# Pabpc2 Polyadenylate-binding protein, Mus musculus [Q62029]

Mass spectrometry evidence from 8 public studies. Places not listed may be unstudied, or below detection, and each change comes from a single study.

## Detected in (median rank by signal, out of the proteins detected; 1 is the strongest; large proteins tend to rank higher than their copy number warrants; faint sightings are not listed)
• testis	rank 820 of 4400 (3 studies, 560 to 1800)

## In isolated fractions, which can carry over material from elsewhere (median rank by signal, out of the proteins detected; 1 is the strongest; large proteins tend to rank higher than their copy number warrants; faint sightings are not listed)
• cultured cancer cell lines, extracellular vesicles	rank 340 of 1400 (1 study)
• pachytene/diplotene/diakinesis spermatocytes, chromatin	rank 610 of 2000 (1 study)
• mesothelial cells, cytosol	rank 970 of 4200 (1 study)
• striatum, synaptosomes	rank 1800 of 7800 (1 study)

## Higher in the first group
• mouse embryonic fibroblasts and early iPSC colonies during reprogramming with Yamanaka factors; day 3 vs day 0 of reprogramming, wild-type: 1.7x (n=3)
• mouse embryonic fibroblasts and early iPSC colonies during reprogramming with Yamanaka factors; day 3 vs day 0 of reprogramming, CYLD-deficient: 1.9x (n=3)